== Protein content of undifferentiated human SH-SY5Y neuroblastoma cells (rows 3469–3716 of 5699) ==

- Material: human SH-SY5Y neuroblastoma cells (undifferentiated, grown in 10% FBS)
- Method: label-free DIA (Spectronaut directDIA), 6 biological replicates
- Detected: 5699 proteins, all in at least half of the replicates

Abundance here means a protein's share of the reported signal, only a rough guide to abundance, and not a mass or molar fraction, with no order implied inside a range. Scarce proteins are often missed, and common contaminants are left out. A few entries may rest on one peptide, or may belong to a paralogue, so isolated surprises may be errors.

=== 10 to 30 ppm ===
gene_name	accession
ABCF2	Q9UG63
ABCF3	Q9NUQ8
ABR	Q12979
ACOT8	O14734
ADAM22	Q9P0K1
ADPGK	Q9BRR6
AGTRAP	Q6RW13
AHNAK2	Q8IVF2
AKAP9	Q99996
ANAPC1	Q9H1A4
ANAPC2	Q9UJX6
ANAPC7	Q9UJX3
ANKRD30A	Q9BXX3
AP3M2	P53677
APBB1	O00213
APH1A	Q96BI3
ARAP1	Q96P48
ARK2N	Q96B23
ARL2BP	Q9Y2Y0
ARL6IP5	O75915
ATP8A1	Q9Y2Q0
AUP1	Q9Y679
BDH1	Q02338
BLOC1S3	Q6QNY0
BNIP1	Q12981
C19orf25	Q9UFG5
C1GALT1	Q9NS00
C9orf78	Q9NZ63
CCDC25	Q86WR0
CCDC97	Q96F63
CDC34	P49427
CDK5RAP2	A0A0A0MRG9
CDK7	P50613
CHN1	P15882
CNOT3	O75175
COG1	Q8WTW3
COG5	Q9UP83
COMMD3	Q9UBI1
COX19	Q49B96
COX6C	P09669
CPLX1	O14810
CRLF3	Q8IUI8
CSNK1A1	P48729
CSNK1D	P48730
CST3	P01034
CTIF	O43310
CWF19L1	Q69YN2
CYB5B	O43169
CYFIP2	E7EVJ5
CYTH1	Q15438
DBT	P11182
DCAF1	Q9Y4B6
DDR2	Q16832
DDX20	Q9UHI6
DENND10P1/DENND10	Q6NSW5
DHODH	Q02127
DHX38	Q92620
DIAPH1	O60610
DIS3L2	Q8IYB7
DPP9	Q86TI2
DTL	Q9NZJ0
ECSIT	Q9BQ95
EDEM3	Q9BZQ6
EFHD2	Q96C19
EML1	O00423
EPHA6	Q9UF33
ERAP1	Q9NZ08
ESF1	Q9H501
EXOC5	O00471
FADS2	O95864
FAM169A	Q9Y6X4
FAM3C	Q92520
FIBP	O43427
FLVCR1	Q9Y5Y0
FMC1	Q96HJ9
FNBP4	Q8N3X1
FUCA2	Q9BTY2
GAMT	Q14353
GATA2	P23769
GATD1	Q8NB37
GATD3B	A0A096LNJ1
GCLM	P48507
GHITM	Q9H3K2
GID8	Q9NWU2
GINS3	Q9BRX5
GIPC1	O14908
GM2A	P17900
GMPPA	Q96IJ6
GNG2	P59768
GNG5	P63218
GOLGB1	Q14789
GOLM1	Q8NBJ4
GPSM2	P81274
GTF2E1	P29083
GTPBP1	O00178
HDAC3	O15379
HDAC4	P56524
HDAC8	A0A3B3IRI9
HMGCL	P35914
IBA57	Q5T440
ICA1	Q05084
IFT22	Q9H7X7
IGLON5	A6NGN9
INPP5K	Q9BT40
INTS2	Q9H0H0
IREB2	P48200
ITCH	Q96J02
ITGA3	P26006
KBTBD11	O94819
KCT2	Q8NC54
KIFAP3	Q92845
KRI1	Q8N9T8
LCLAT1	Q6UWP7
LNPK	Q9C0E8
LRCH1	Q9Y2L9
LRRC20	Q8TCA0
LRRC4B	Q9NT99
LRRC8A	Q8IWT6
LRRC8C	Q8TDW0
MAP7D1	Q3KQU3
MAVS	Q7Z434
MCFD2	Q8NI22
MECR	Q9BV79
MED15	Q96RN5
MED29	Q9NX70
MED4	Q9NPJ6
MIEF1	L0R8F8
MIS12	Q9H081
MLLT1	Q03111
MLST8	Q9BVC4
MNAT1	P51948
MOCS3	O95396
MORF4L1	B3KTM8
MOV10	Q9HCE1
MPG	P29372
MRPL2	Q5T653
MRPL32	Q9BYC8
MRPL35	Q9NZE8
MRPL40	Q9NQ50
MRPS18A	Q9NVS2
MRPS33	Q9Y291
MRRF	Q96E11
MSI1	O43347
MYO18A	Q92614
MYO6	A0A0A0MRM8
NAP1L5	Q96NT1
NCALD	P61601
NDUFA3	O95167
NDUFA9	Q16795
NDUFS4	O43181
NDUFS6	O75380
NECTIN1	Q15223
NEDD8-MDP1	E9PL57
NMD3	Q96D46
NOC4L	Q9BVI4
NOP14	P78316
NUDT4B/NUDT4	A0A024RBG1
NUP42	O15504
NVL	O15381
OTUD7B	Q6GQQ9
OXSM	Q9NWU1
PACS1	Q6VY07
PAIP2	Q9BPZ3
PANK4	Q9NVE7
PBX3	P40426
PCBD2	Q9H0N5
PCYT2	Q99447
PDE3A	Q14432
PDP1	Q9P0J1
PGGT1B	P53609
PHC1	P78364
PHC2	Q8IXK0
PIP4K2A	P48426
PIP5K1A	Q99755
PKNOX1	P55347
PNISR	Q8TF01
POLG2	Q9UHN1
POLR1G	O15446
PON2	Q15165
POU2F1	P14859
PRIM2	P49643
RAB22A	Q9UL26
RAB32	Q13637
RAC3	P60763
RACGAP1	Q9H0H5
RARS2	Q5T160
RBM27	Q9P2N5
RBM42	Q9BTD8
RCC1L	Q96I51
RIOK1	Q9BRS2
RIPK1	Q13546
RMND1	Q9NWS8
RNF114	Q9Y508
RNF13	O43567
RNF181	Q9P0P0
ROMO1	P60602
RPIA	P49247
RPS6KB1	P23443
RRP8	O43159
SBDS	Q9Y3A5
SCGN	O76038
SCN11A	Q9UI33
SEC61A1	P61619
SEMA4C	Q9C0C4
SFSWAP	Q12872
SLC12A2	P55011
SLC4A1AP	Q9BWU0
SLC52A2	Q9HAB3
SNX7	Q9UNH6
SPECC1L	Q69YQ0
STAT5B	P51692
SUN1	O94901
SVBP	Q8N300
SYNM	O15061
TACO1	Q9BSH4
TAF5	Q15542
TASOR	Q9UK61
TDP2	O95551
TELO2	Q9Y4R8
TFB1M	Q8WVM0
THBS1	P07996
THUMPD1	Q9NXG2
TMED8	Q6PL24
TMEM126B	Q8IUX1
TMEM167A	Q8TBQ9
TMEM181	Q9P2C4
TMEM230	Q96A57
TMEM258	P61165
TMEM9	Q9P0T7
TMT1A	Q9H8H3
TMX3	Q96JJ7
TRAF2	Q12933
TRIM33	Q9UPN9
TSC2	P49815
TSC22D1	Q15714
TSPYL5	Q86VY4
TTC27	Q6P3X3
USP24	Q9UPU5
UTP6	Q9NYH9
UXT	Q9UBK9
VPS13C	Q709C8
VPS33B	Q9H267
WDR11	Q9BZH6
WDR6	Q9NNW5
WDR74	Q6RFH5
YIPF6	Q96EC8
ZC3HAV1L	Q96H79
ZMPSTE24	O75844